Proteins in the synaptosome- and mitochondria-enriched membrane fraction of wild-type rat striatum (rows 1–239 of 2390)

The striatum was dissected from adult male wild-type Wistar Han rats. A crude membrane pellet enriched in synaptosomes and mitochondria was prepared by differential centrifugation and analysed by label-free LC-MS/MS. These animals served as controls for rats lacking the dopamine transporter.

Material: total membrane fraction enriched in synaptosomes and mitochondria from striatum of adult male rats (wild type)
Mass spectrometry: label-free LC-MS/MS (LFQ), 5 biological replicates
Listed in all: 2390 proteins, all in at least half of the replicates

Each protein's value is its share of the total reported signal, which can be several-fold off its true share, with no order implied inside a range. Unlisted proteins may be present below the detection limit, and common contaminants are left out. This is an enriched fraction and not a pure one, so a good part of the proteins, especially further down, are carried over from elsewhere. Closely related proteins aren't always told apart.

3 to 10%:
gene	accession	protein	annotated_in
Actb	P60711	Actin, cytoplasmic 1	cytoplasm and cytoskeleton

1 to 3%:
symbol	protein_id	name	annotated_in
Atp1a2	P06686	Sodium/potassium-transporting ATPase subunit alpha-2	membrane and cell membrane
Atp1a3	P06687	Sodium/potassium-transporting ATPase subunit alpha-3	cell membrane
Atp5f1a	P15999	ATP synthase F(1) complex subunit alpha, mitochondrial	mitochondrion and cell membrane
Atp5f1b	P10719	ATP synthase F(1) complex catalytic subunit beta, mitochondrial	mitochondrion
Ckb	P07335	Creatine kinase B-type	cytoplasm and cytosol
Dpysl2	P47942	Dihydropyrimidinase-related protein 2	cytoplasm and cytosol
Gapdh	P04797	Glyceraldehyde-3-phosphate dehydrogenase	cytoplasm and cytosol
Mdh2	P04636	Malate dehydrogenase, mitochondrial	mitochondrion
Pkm	P11980	Pyruvate kinase PKM	cytoplasm and nucleus
Sptan1	P16086	Spectrin alpha chain, non-erythrocytic 1	cytoplasm and cytoskeleton
Tuba1a/Tuba3a	P68370	Tubulin alpha-1A chain	cytoplasm and cytoskeleton
Tubb4a	B4F7C2		

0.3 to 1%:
gene	protein_id	name	annotated_in
Aco2	Q9ER34	Aconitate hydratase, mitochondrial	mitochondrion
Aldoa	P05065	Fructose-bisphosphate aldolase A	cytoplasm and myofibril
Aldoc	P09117	Fructose-bisphosphate aldolase C	
Ap2b1	P62944	AP-2 complex subunit beta	cell membrane and membrane
Atp1a1	P06685	Sodium/potassium-transporting ATPase subunit alpha-1	cell membrane and basolateral cell membrane
Atp1b1	P07340	Sodium/potassium-transporting ATPase subunit beta-1	cell membrane and apical cell membrane
Atp2b1	P11505	Plasma membrane calcium-transporting ATPase 1	cell membrane and basolateral cell membrane
Atp5po	Q06647	ATP synthase peripheral stalk subunit OSCP, mitochondrial	mitochondrion
Atp6v1a	D4A133	V-type proton ATPase catalytic subunit A	
Atp6v1b2	P62815	V-type proton ATPase subunit B, brain isoform	apical cell membrane and melanosome
Calm3/Calm2/Calm1	P0DP31	Calmodulin-3	cytoplasm and cytoskeleton
Camk2a	P11275	Calcium/calmodulin-dependent protein kinase type II subunit alpha	synapse and postsynaptic density
Cfl1	P45592	Cofilin-1	nucleus and cytoplasm
Ckmt1	P25809	Creatine kinase U-type, mitochondrial	mitochondrion
Cltc	P11442	Clathrin heavy chain 1	cytoplasmic vesicle membrane and membrane
Cnp	P13233	2',3'-cyclic-nucleotide 3'-phosphodiesterase	membrane and melanosome
Cs	Q8VHF5	Citrate synthase, mitochondrial	mitochondrion
Dlat	P08461	Dihydrolipoyllysine-residue acetyltransferase component of pyruvate dehydrogenase complex, mitochondrial	mitochondrion
Dnm1	P21575	Dynamin-1	cytoplasmic vesicle and clathrin-coated vesicle
Eno1	P04764	Alpha-enolase	cytoplasm and cell membrane
Eno2	P07323	Gamma-enolase	cytoplasm and cell membrane
Glud1	P10860	Glutamate dehydrogenase 1, mitochondrial	mitochondrion and endoplasmic reticulum
Gnai2	P04897	Guanine nucleotide-binding protein G(i) subunit alpha-2	cytoplasm and cell membrane
Gnao1	P59215	Guanine nucleotide-binding protein G(o) subunit alpha	cell membrane and membrane
Gnb1	P54311	Guanine nucleotide-binding protein G(I)/G(S)/G(T) subunit beta-1	
Got2	P00507	Aspartate aminotransferase, mitochondrial	mitochondrion and cell membrane
Hk1	P05708	Hexokinase-1	mitochondrion and cytoplasm
Hsp90aa1	P82995	Heat shock protein HSP 90-alpha	nucleus and cytoplasm
Hspa8	P63018	Heat shock cognate 71 kDa protein	cytoplasm and melanosome
Hspd1	P63039	60 kDa heat shock protein, mitochondrial	mitochondrion
Ldhb	P42123	L-lactate dehydrogenase B chain	cytoplasm and mitochondrion
Map2	P15146	Microtubule-associated protein 2	cytoplasm and cytoskeleton
Mbp	P02688	Myelin basic protein	myelin membrane
Nsf	Q9QUL6	Vesicle-fusing ATPase	cytoplasm
Pgk1	P16617	Phosphoglycerate kinase 1	cytoplasm and cytosol
Plp1	P60203	Myelin proteolipid protein	cell membrane and myelin membrane
Ppia	P10111	Peptidyl-prolyl cis-trans isomerase A	cytoplasm and secreted
Ppp3ca	P63329	Protein phosphatase 3 catalytic subunit alpha	cytoplasm and cell membrane
Slc1a2	P31596	Excitatory amino acid transporter 2	cell membrane
Slc25a5	Q09073	ADP/ATP translocase 2	mitochondrion and membrane
Sptbn1	G3V6S0	Spectrin beta chain	
Stx1b	P61265	Syntaxin-1B	membrane
Stxbp1	P61765	Syntaxin-binding protein 1	cytoplasm and cytosol
Syn1	P09951	Synapsin-1	synapse and Golgi
Syp	P07825	Synaptophysin	cytoplasmic vesicle and secretory vesicle
Syt1	P21707	Synaptotagmin-1	cytoplasmic vesicle and secretory vesicle membrane
Tubb2b	Q3KRE8	Tubulin beta-2B chain	cytoplasm and cytoskeleton
Vdac1	Q9Z2L0	Non-selective voltage-gated ion channel VDAC1	mitochondrion and cell membrane
Vdac2	P81155	Non-selective voltage-gated ion channel VDAC2	mitochondrion and membrane
Ywhae	P62260	14-3-3 protein epsilon	nucleus and cytoplasm
Ywhaz	P63102	14-3-3 protein zeta/delta	cytoplasm and melanosome

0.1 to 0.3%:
gene	accession	name	annotated_in
A0A0G2JSW3	A0A0G2JSW3		
A0A0G2K1L8	A0A0G2K1L8		
Abat	P50554	4-aminobutyrate aminotransferase, mitochondrial	mitochondrion
Acat1	P17764	Acetyl-CoA acetyltransferase, mitochondrial	mitochondrion
Acta1/Actc1/Actg2/…	P68136	Actin, alpha skeletal muscle	cytoplasm and cytoskeleton
Actn1	Q9Z1P2	Alpha-actinin-1	cytoplasm and cytoskeleton
Alb	P02770	Albumin	secreted
Aldh5a1	P51650	Succinate-semialdehyde dehydrogenase, mitochondrial	mitochondrion
Ank2	A0A0G2K6R9	Ankyrin 2	
Ap2a1	D3ZUY8	AP-2 complex subunit alpha	
Ap2a2	Q66HM2	AP-2 complex subunit alpha	
Ap2m1	P84092	AP-2 complex subunit mu	cell membrane and membrane
Arf1/Arf3	P84079	ADP-ribosylation factor 1	Golgi and synapse
Atp2a2	P11507	Sarcoplasmic/endoplasmic reticulum calcium ATPase 2	endoplasmic reticulum and sarcoplasmic reticulum membrane
Atp2b2	P11506	Plasma membrane calcium-transporting ATPase 2	cell membrane and synapse
Atp5f1c	P35435	ATP synthase F(1) complex subunit gamma, mitochondrial	mitochondrion
Atp5pb	P19511	ATP synthase peripheral stalk subunit b, mitochondrial	mitochondrion
Atp5pd	P31399	ATP synthase peripheral stalk subunit d, mitochondrial	mitochondrion
Atp6v0a1	P25286	V-type proton ATPase 116 kDa subunit a 1	cytoplasmic vesicle and clathrin-coated vesicle membrane
Atp6v0d1	Q5M7T6	V-type proton ATPase subunit	
Atp6v1e1	Q6PCU2	V-type proton ATPase subunit E 1	apical cell membrane and cytoplasmic vesicle
Camk2g	F1LUE2		
Cap1	Q08163	Adenylyl cyclase-associated protein 1	cell membrane
Cisd1	B0K020	CDGSH iron-sulfur domain-containing protein 1	mitochondrion
Cntn1	Q63198	Contactin-1	cell membrane
Cox4i1	P10888	Cytochrome c oxidase subunit 4 isoform 1, mitochondrial	mitochondrion
Cox5a	P11240	Cytochrome c oxidase subunit 5A, mitochondrial	mitochondrion
Cox5b	P12075	Cytochrome c oxidase subunit 5B, mitochondrial	mitochondrion
Crmp1	Q62950	Dihydropyrimidinase-related protein 1	cytoplasm and cytoskeleton
Cyc1	D3ZFQ8	Cytochrome c-1	
Cycs	P62898	Cytochrome c, somatic	mitochondrion
Dld	Q6P6R2	Dihydrolipoyl dehydrogenase, mitochondrial	mitochondrion and nucleus
Dnajc5	P60905	DnaJ homolog subfamily C member 5	cytoplasm and cytosol
Dpysl5	Q9JHU0	Dihydropyrimidinase-related protein 5	cytoplasm
Dync1h1	P38650	Cytoplasmic dynein 1 heavy chain 1	cytoplasm and cytoskeleton
Eef1a1	P62630	Elongation factor 1-alpha 1	cytoplasm and nucleus
Gap43	P07936	Neuromodulin	cell membrane and cell projection
Gdi1	P50398	Rab GDP dissociation inhibitor alpha	cytoplasm and Golgi
Gfap	P47819	Glial fibrillary acidic protein	cytoplasm
Gja1	P08050	Gap junction alpha-1 protein	cell membrane and cell junction
Glul	P09606	Glutamine synthetase	cytoplasm and cytosol
Gnb2	P54313	Guanine nucleotide-binding protein G(I)/G(S)/G(T) subunit beta-2	cytoplasm and perinuclear region
Gng7	P43425	Guanine nucleotide-binding protein G(I)/G(S)/G(O) subunit gamma-7	cell membrane
Got1	P13221	Aspartate aminotransferase, cytoplasmic	cytoplasm
Gpi	Q6P6V0	Glucose-6-phosphate isomerase	cytoplasm and secreted
Gpm6a	Q812E9	Neuronal membrane glycoprotein M6-a	cell membrane and cell projection
Hpca	P84076	Neuron-specific calcium-binding protein hippocalcin	cytoplasm and cytosol
Hsp90ab1	P34058	Heat shock protein HSP 90-beta	cytoplasm and melanosome
Hspa5	P06761	Endoplasmic reticulum chaperone BiP	endoplasmic reticulum and melanosome
Hspa9	P48721	Stress-70 protein, mitochondrial	mitochondrion and nucleus
Hspe1	P26772	10 kDa heat shock protein, mitochondrial	mitochondrion
Idh3a	Q99NA5	Isocitrate dehydrogenase [NAD] subunit alpha, mitochondrial	mitochondrion
Idh3B	Q68FX0	Isocitrate dehydrogenase [NAD] subunit beta, mitochondrial	mitochondrion
Immt	Q3KR86	MICOS complex subunit Mic60	mitochondrion
Ldha	P04642	L-lactate dehydrogenase A chain	cytoplasm
Map1a	A0A0G2K5C6	Microtubule-associated protein 1A	
Map1b	P15205	Microtubule-associated protein 1B	cytoplasm and cytoskeleton
Map6	Q63560	Microtubule-associated protein 6	cytoplasm and cytoskeleton
Mapt	P19332	Microtubule-associated protein tau	cytoplasm and cytosol
Mdh1	O88989	Malate dehydrogenase, cytoplasmic	cytoplasm and cytosol
Mt-co2	P00406	Cytochrome c oxidase subunit 2	mitochondrion
Napb	P85969	Beta-soluble NSF attachment protein	membrane
Ncam1	A0A0G2K0M8	Neural cell adhesion molecule 1	
Ndufs1	Q66HF1	NADH-ubiquinone oxidoreductase 75 kDa subunit, mitochondrial	mitochondrion
Ndufv1	Q5XIH3	NADH dehydrogenase [ubiquinone] flavoprotein 1, mitochondrial	
Nfasc	D3ZNW5	Neurofascin	
Nptn	P97546	Neuroplastin	cell membrane and postsynaptic density
Pacsin1	Q9Z0W5	Protein kinase C and casein kinase substrate in neurons protein 1	cytoplasm and cell projection
Pde10a	Q9QYJ6	cAMP and cAMP-inhibited cGMP 3',5'-cyclic phosphodiesterase 10A	cytoplasm and cytosol
Pde2a	Q01062	cGMP-dependent 3',5'-cyclic phosphodiesterase	cell membrane and cytoplasm
Pdha1	P26284	Pyruvate dehydrogenase E1 component subunit alpha, somatic form, mitochondrial	mitochondrion
Pdhb	P49432	Pyruvate dehydrogenase E1 component subunit beta, mitochondrial	mitochondrion
Pdia3	P11598	Protein disulfide-isomerase A3	endoplasmic reticulum and melanosome
Pebp1	P31044	Phosphatidylethanolamine-binding protein 1	cytoplasm and membrane
Pfkm	P47858	ATP-dependent 6-phosphofructokinase, muscle type	cytoplasm
Pfkp	P47860	ATP-dependent 6-phosphofructokinase, platelet type	cytoplasm
Pgam1	P25113	Phosphoglycerate mutase 1	
Phb1	P67779	Prohibitin 1	mitochondrion and nucleus
Ppp2r1a	Q5XI34	Protein phosphatase 2 scaffold subunit A alpha	
Prdx2	P35704	Peroxiredoxin-2	cytoplasm
Prdx5	Q9R063	Peroxiredoxin-5, mitochondrial	mitochondrion and cytoplasm
Pygb	P53534	Glycogen phosphorylase, brain form	
Qdpr	P11348	Dihydropteridine reductase	
Rab3a	P63012	Ras-related protein Rab-3A	cytoplasm and cytosol
Rac1	Q6RUV5	Ras-related C3 botulinum toxin substrate 1	cell membrane and melanosome
Rps27a/Uba52/Ubb/…	P62982	Ubiquitin-ribosomal protein eS31 fusion protein	cytoplasm and nucleus
Rtn1	Q64548	Reticulon-1	endoplasmic reticulum and Golgi
Sdha	Q920L2	Succinate dehydrogenase [ubiquinone] flavoprotein subunit, mitochondrial	mitochondrion
Septin11	B3GNI6	Septin-11	cytoplasm and cytoskeleton
Septin5	D3ZDH8	Septin	
Septin7	Q9WVC0	Septin-7	cytoplasm and chromosome
Sh3gl2	O35179	Endophilin-A1	cytoplasm and membrane
Slc1a3	P24942	Excitatory amino acid transporter 1	cell membrane
Slc25a11	P97700	Mitochondrial 2-oxoglutarate/malate carrier protein	mitochondrion
Slc25a12	F1LX07	Electrogenic aspartate/glutamate antiporter SLC25A12, mitochondrial	mitochondrion
Slc25a22	A0A0G2K5L2	Mitochondrial glutamate carrier 1	mitochondrion
Slc25a3	P16036	Solute carrier family 25 member 3	mitochondrion
Slc25a4	Q05962	ADP/ATP translocase 1	mitochondrion and membrane
Snap25	P60881	Synaptosomal-associated protein 25	cytoplasm and perinuclear region
Snap91	A0A0G2K0B6	Synaptosome associated protein 91	
Snca	P37377	Alpha-synuclein	cytoplasm and membrane
Sncb	Q63754	Beta-synuclein	cytoplasm
Sod1	P07632	Superoxide dismutase [Cu-Zn]	cytoplasm and nucleus
Sod2	P07895	Superoxide dismutase [Mn], mitochondrial	mitochondrion
Sptbn2	Q9QWN8	Spectrin beta chain, non-erythrocytic 2	cytoplasm and cytoskeleton
Stx1a	P32851	Syntaxin-1A	cytoplasmic vesicle and secretory vesicle
Sucla2	F1LM47	Succinyl-CoA ligase subunit beta	
Sv2a	Q02563	Synaptic vesicle glycoprotein 2A	presynapse and cytoplasmic vesicle
Syn2	Q63537	Synapsin-2	synapse
Thy1	P01830	Thy-1 membrane glycoprotein	cell membrane
Tnr	Q05546	Tenascin-R	secreted and extracellular space
Tpi1	P48500	Triosephosphate isomerase	cytoplasm
Tuba4a	Q5XIF6	Tubulin alpha-4A chain	cytoplasm and cytoskeleton
Tubb3	Q4QRB4	Tubulin beta-3 chain	cytoplasm and cytoskeleton
Tubb4b	Q6P9T8	Tubulin beta-4B chain	cytoplasm and cytoskeleton
Tubb5	P69897	Tubulin beta-5 chain	cytoplasm and cytoskeleton
Tufm	P85834	Elongation factor Tu, mitochondrial	mitochondrion
Uchl1	Q00981	Ubiquitin carboxyl-terminal hydrolase isozyme L1	cytoplasm and endoplasmic reticulum
Uqcrc1	Q68FY0	Cytochrome b-c1 complex subunit 1, mitochondrial	mitochondrion
Uqcrc2	P32551	Cytochrome b-c1 complex subunit 2, mitochondrial	mitochondrion
Uqcrfs1	P20788	Cytochrome b-c1 complex subunit Rieske, mitochondrial	mitochondrion
Vamp2	P63045	Vesicle-associated membrane protein 2	cytoplasmic vesicle and secretory vesicle
Vcp	P46462	Transitional endoplasmic reticulum ATPase	cytoplasm and cytosol
Vdac3	Q9R1Z0	Non-selective voltage-gated ion channel VDAC3	mitochondrion and membrane

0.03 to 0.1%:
gene	accession	protein	annotated_in
Amph	O08838	Amphiphysin	cytoplasmic vesicle and secretory vesicle
Arhgdia	Q5XI73	Rho GDP-dissociation inhibitor 1	cytoplasm
Atp5me	P29419	ATP synthase F(0) complex subunit e, mitochondrial	mitochondrion
Atp5mg	Q6PDU7	ATP synthase F(0) complex subunit g, mitochondrial	mitochondrion
Atp5pf	P21571	ATP synthase peripheral stalk subunit F6, mitochondrial	mitochondrion
Atp6v0c	P63081	V-type proton ATPase 16 kDa proteolipid subunit c	cytoplasmic vesicle and clathrin-coated vesicle membrane
Bin1	O08839	Myc box-dependent-interacting protein 1	nucleus and cytoplasm
Bsn	A0A0G2K1X6	Bassoon (presynaptic cytomatrix protein)	
Dlg4	P31016	Disks large homolog 4	cell membrane and postsynaptic density
Dlst	Q01205	Dihydrolipoyllysine-residue succinyltransferase component of 2-oxoglutarate dehydrogenase complex, mitochondrial	mitochondrion and nucleus
Dmxl2	F1M3W5	Dmx-like 2	
Epb41l3	A0A0G2K1Q9	Erythrocyte membrane protein band 4.1-like 3	
Gdi2	P50399	Rab GDP dissociation inhibitor beta	cytoplasm and membrane
Gls	P13264	Glutaminase kidney isoform, mitochondrial	mitochondrion and cytoplasm
Gng2	M0RBJ0	Guanine nucleotide-binding protein subunit gamma	
Gstm7	P08009	Glutathione S-transferase Mu 7	cytoplasm
Gstp1	P04906	Glutathione S-transferase P	cytoplasm and mitochondrion
Hspa12a	D3ZC55	Heat shock 70 kDa protein 12A	
Hspa4	O88600	Heat shock 70 kDa protein 4	cytoplasm
Idh3g	Q5XIJ3	Isocitrate dehydrogenase	
Mapk1	P63086	Mitogen-activated protein kinase 1	cytoplasm and cytoskeleton
Myo5a	A0A0G2K9X3	Unconventional myosin-Va	
Napa	P54921	Alpha-soluble NSF attachment protein	cell membrane
Ndrg2	A0A0G2JSU4	NDRG family member 2	
Ndufa10	Q561S0	NADH dehydrogenase [ubiquinone] 1 alpha subcomplex subunit 10, mitochondrial	mitochondrion
Ndufa8	A0A0G2JVL6	NADH dehydrogenase [ubiquinone] 1 alpha subcomplex subunit 8	
Ndufs2	Q641Y2	NADH dehydrogenase [ubiquinone] iron-sulfur protein 2, mitochondrial	mitochondrion
Nme1	Q05982	Nucleoside diphosphate kinase A	cytoplasm and nucleus
Ogdh	Q5XI78	2-oxoglutarate dehydrogenase complex component E1	mitochondrion and nucleus
Park7	O88767	Parkinson disease protein 7 homolog	cell membrane and cytoplasm
Pde1b	Q01066	Dual specificity calcium/calmodulin-dependent 3',5'-cyclic nucleotide phosphodiesterase 1B	cytoplasm and cytosol
Prdx6	O35244	Peroxiredoxin-6	cytoplasm and lysosome
Prkar2b	P12369	cAMP-dependent protein kinase type II-beta regulatory subunit	cytoplasm and cell membrane
Prkcg	P63319	Protein kinase C gamma type	cytoplasm and perinuclear region
Psap	P10960	Prosaposin	lysosome and secreted
Rab1b	P10536	Ras-related protein Rab-1B	cytoplasm and membrane
Rab3c	P62824	Ras-related protein Rab-3C	cell membrane
Rtn4	Q9JK11	Reticulon-4	endoplasmic reticulum and cell membrane
Sirpa	P97710	Tyrosine-protein phosphatase non-receptor type substrate 1	membrane
Slc12a5	Q63633	Solute carrier family 12 member 5	cell membrane and cell projection
Slc3a2	Q794F9	Amino acid transporter heavy chain SLC3A2	apical cell membrane and cell membrane
Synj1	Q62910	Synaptojanin-1	membrane and cytoplasm
Tkt	P50137	Transketolase	
Tomm70	Q75Q39	Mitochondrial import receptor subunit TOM70	mitochondrion
Tpm3	Q63610	Tropomyosin alpha-3 chain	cytoplasm and cytoskeleton
Tppp	D3ZQL7	Tubulin polymerization-promoting protein	Golgi and cytoplasm
Uba1	Q5U300	Ubiquitin-like modifier-activating enzyme 1	cytoplasm and mitochondrion
Vsnl1	P62762	Visinin-like protein 1	
Ywhab	P35213	14-3-3 protein beta/alpha	cytoplasm and melanosome
Ywhag	P61983	14-3-3 protein gamma	cytoplasm and cytosol
Ywhah	P68511	14-3-3 protein eta	cytoplasm

Values are each protein's share of total measured intensity, not absolute amounts. The top of the list mixes mitochondrial ATP synthase and TCA-cycle enzymes with neuronal and synaptic proteins such as Na+/K+-ATPase alpha-3, synapsin-1, syntaxin-binding protein 1, dynamin-1 and CaMKII alpha, as expected for a synaptosome and mitochondria fraction. The astrocytic Na+/K+-ATPase alpha-2, which outranks the neuronal alpha-3, and the glutamate transporter EAAT2 show that glial membranes also contribute substantially. Myelin basic protein, proteolipid protein and CNP reflect myelinated fibres passing through the striatum.